== Mytilus galloprovincialis MGAL_10B065400 – Malic enzyme ==

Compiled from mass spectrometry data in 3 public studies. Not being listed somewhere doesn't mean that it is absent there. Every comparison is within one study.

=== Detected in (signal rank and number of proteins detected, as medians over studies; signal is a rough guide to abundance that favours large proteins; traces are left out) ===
• hemocytes | rank 120 of 1100 (1 study)
• gill | rank 560 of 3600 (1 study)
• oocytes | rank 1200 of 2700 (1 study)